# Ribosome composition in Mycobacterium smegmatis altRP deletion versus complemented strain under zinc limitation

Ribosomes were pelleted through a sucrose cushion and compared between two strains of Mycobacterium smegmatis grown in Sauton's medium without added zinc. One strain lacks the alternative ribosomal protein (altRP) operon, and the other is the same deletion strain with the operon reintroduced. The altRP operon encodes zinc-independent paralogs of ribosomal proteins that can replace zinc-binding forms when zinc is limiting.

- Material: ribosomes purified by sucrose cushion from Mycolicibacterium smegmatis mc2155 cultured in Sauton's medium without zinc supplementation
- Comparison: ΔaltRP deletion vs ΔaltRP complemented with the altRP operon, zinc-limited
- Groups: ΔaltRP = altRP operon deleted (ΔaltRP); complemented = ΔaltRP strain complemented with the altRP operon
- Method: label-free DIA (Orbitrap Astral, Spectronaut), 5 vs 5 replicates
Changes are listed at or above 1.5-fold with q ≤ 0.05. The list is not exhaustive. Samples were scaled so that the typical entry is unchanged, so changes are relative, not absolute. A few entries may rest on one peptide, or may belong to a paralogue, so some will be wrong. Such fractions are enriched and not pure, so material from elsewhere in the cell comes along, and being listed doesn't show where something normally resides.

Of 2991 proteins compared, 30 were higher and 52 lower in “ΔaltRP” than in “complemented”.

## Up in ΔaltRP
- Lyase (MSMEG_0212) — 36-fold, 2/2 agree
- Small ribosomal subunit protein uS14B (rpsZ) — 12-fold, 3/3 agree
- ABC transporter ATP-binding protein (MSMEG_5102) — 9.7-fold, 5/5 agree
- Large ribosomal subunit protein bL28 (rpmB) — 6.5-fold, 5/5 agree
- Large ribosomal subunit protein bL33A (rpmG1) — 5.7-fold, 5/5 agree
- Pyruvate ferredoxin/flavodoxin oxidoreductase family protein (MSMEG_5100) — 5.5-fold, 5/5 agree
- Ribosomal RNA small subunit methyltransferase H (rsmH) — 5.3-fold, 5/5 agree
- Uncharacterized protein (MSMEG_6081) — 5.3-fold, 5/5 agree
- Ribosome-binding factor A (rbfA) — 4.7-fold, 5/5 agree
- Uncharacterized tRNA/rRNA methyltransferase MSMEG_6073/MSMEI_5913 (MSMEG_6073) — 4.1-fold, 5/5 agree
- Small ribosomal subunit protein bS18B (rpsR2) — 4-fold, 5/5 agree
- 'Cold-shock' DNA-binding domain protein (MSMEG_5696) — 3.8-fold, 4/4 agree
- Amino-acid acetyltransferase (MSMEG_5612) — 3.3-fold, 4/4 agree
- MutT/nudix family protein (MSMEG_6927) — 3.3-fold, 5/5 agree
- Translation initiation factor IF-2 (infB) — 3-fold, 5/5 agree
- Ribosomal RNA small subunit methyltransferase A (ksgA) — 2.9-fold, 5/5 agree
- DNA translocase FtsK (MSMEG_2690) — 2.9-fold, 5/5 agree
- Translation initiation factor IF-1 (infA) — 2.8-fold, 5/5 agree
- Probable dual-specificity RNA methyltransferase RlmN (rlmN) — 2.7-fold, 5/5 agree
- Regulatory protein GntR, HTH (MSMEG_3822) — 2.6-fold, 5/5 agree
- Translation initiation factor IF-3 (infC) — 2.4-fold, 5/5 agree
- GntR-family protein transcriptional regulator (MSMEG_4121) — 2.4-fold, 5/5 agree
- Ribosome maturation factor RimP (rimP) — 2.4-fold, 5/5 agree
- Conserved hypothetical proline and threonine rich protein (MSMEG_0638) — 2.3-fold, 5/5 agree
- DNA-binding protein HupB (hup) — 2.2-fold, 5/5 agree
- Small ribosomal subunit protein uS10 (rpsJ) — 2-fold, 5/5 agree
- ABC transporter, permease protein (MSMEG_0549) — 1.9-fold, 5/5 agree
- Integral membrane protein MviN, putative (MSMEG_6929) — 1.8-fold, 5/5 agree
- Transcriptional regulator, GntR family protein (MSMEG_0426) — 1.8-fold, 4/4 agree
- Peptidase M50 (MSMEG_0758) — 1.7-fold, 5/5 agree

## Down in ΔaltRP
- Small ribosomal subunit protein bS18A (rpsR1) — 150-fold, 2/2 agree
- Glyoxalase family protein (MSMEG_5827) — 7.6-fold, 2/2 agree
- Spore protein (MSMEG_5611) — 6.8-fold, 4/4 agree
- Hsp20/alpha crystallin family protein (MSMEG_0424) — 5.4-fold, 5/5 agree
- Hypothetical cytosolic protein (MSMEG_1280) — 4.8-fold, 5/5 agree
- Transcriptional regulator, LysR family protein (MSMEG_5000) — 4.6-fold, 5/5 agree
- Uncharacterized protein (MSMEG_6620) — 4.4-fold, 3/3 agree
- Uncharacterized protein MSMEG_1279/MSMEI_1241 (MSMEG_1279) — 3.6-fold, 5/5 agree
- Cullin, a subunit of E3 ubiquitin ligase (MSMEG_0256) — 3.4-fold, 5/5 agree
- RecB family protein exonuclease (MSMEG_3907) — 3.4-fold, 3/3 agree
- Uncharacterized protein (MSMEG_0882) — 3.3-fold, 4/4 agree
- Membrane transport ATPase (MSMEG_4250) — 3.1-fold, 4/4 agree
- Transcriptional regulator, LysR family protein (MSMEG_6677) — 2.8-fold, 5/5 agree
- DNA repair protein RadA (radA) — 2.8-fold, 5/5 agree
- Exodeoxyribonuclease III (xth) — 2.8-fold, 4/4 agree
- Short chain dehydrogenase (MSMEG_0876) — 2.6-fold, 5/5 agree
- Endonuclease GajA/Old nuclease/RecF-like AAA domain-containing protein (MSMEG_5002) — 2.6-fold, 5/5 agree
- Cullin, a subunit of E3 ubiquitin ligase (MSMEG_0850) — 2.5-fold, 5/5 agree
- ATP-dependent DNA helicase RecQ (MSMEG_5935) — 2.4-fold, 5/5 agree
- Chelatase (MSMEG_2615) — 2.3-fold, 5/5 agree
- ATP-dependent DNA helicase (pcrA) — 2.2-fold, 5/5 agree
- D-aminopeptidase (MSMEG_2092) — 2.2-fold, 5/5 agree
- ATP-binding protein (MSMEG_1013) — 2.1-fold, 5/5 agree
- DNA 3'-5' helicase (MSMEG_1952) — 2.1-fold, 5/5 agree
- Probable cytosol aminopeptidase (pepA) — 1.9-fold, 5/5 agree
- Nicotinate phosphoribosyltransferase (pncB) — 1.9-fold, 5/5 agree

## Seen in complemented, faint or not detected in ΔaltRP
- Large ribosomal subunit protein bL28 (rpmB) — 5/5 replicates
- DUF3817 domain-containing protein (MSMEG_4919) — 4/5 replicates
- Nitrilotriacetate monooxygenase component A (MSMEG_6641) — 5/5 replicates
- Diglucosylglycerate octanoyltransferase (octT) — 4/5 replicates
- HicB family protein (MSMEG_5186) — 5/5 replicates
- Phosphoribosyltransferase (MSMEG_1877) — 5/5 replicates
- Biotin sulfoxide reductase (MSMEG_2738) — 4/5 replicates
- Glutamate synthase, small subunit (MSMEG_6458) — 4/5 replicates
- Oxidoreductase (MSMEG_5466) — 4/5 replicates
- Uncharacterized protein (MSMEG_5601) — 4/5 replicates
- Dihydroxyacetone kinase, L subunit (MSMEG_2122) — 4/5 replicates
- DNA-binding protein (MSMEG_6368) — 4/5 replicates
- Feruloyl-CoA synthetase (MSMEG_3694) — 5/5 replicates
- Probable S-adenosylmethionine-dependent methyltransferase MSMEG_2350/MSMEI_2290 (MSMEG_2350) — 5/5 replicates
- Short chain dehydrogenase (MSMEG_4330) — 5/5 replicates
- Mosc domain protein (MSMEG_3483) — 4/5 replicates
- Isochorismatase family protein (MSMEG_4618) — 5/5 replicates
- Hydrogenase assembly chaperone HypC/HupF (hypC) — 4/5 replicates
- Multimeric flavodoxin WrbA (MSMEG_2666) — 4/5 replicates
- ABC transporter, nucleotide binding/ATPase protein (MSMEG_0556) — 4/5 replicates
- Nudix hydrolase (MSMEG_5118) — 4/5 replicates
- Arylamine N-acetyltransferase (MSMEG_0306) — 4/5 replicates
- Glyoxalase family protein (MSMEG_5216) — 5/5 replicates
- DUF58 domain-containing protein (MSMEG_6610) — 4/5 replicates
- Anti-sigma factor antagonist (MSMEG_6541) — 4/5 replicates
- N-acetyltransferase Ats1 (MSMEG_1924) — 4/5 replicates

Ribosomal protein bS18A falls about 150-fold in ribosomes from the deletion strain. The paralogs uS14B, bL33A and bS18B rise, consistent with primary paralogs filling the sites left open. Ribosomes from the deletion strain also carry more maturation and initiation factors (RbfA, RimP, RsmH, KsgA, IF-1, IF-2, IF-3); because the pellet is crude, some changes, such as lower DNA repair enzymes, may reflect cellular levels rather than ribosome binding.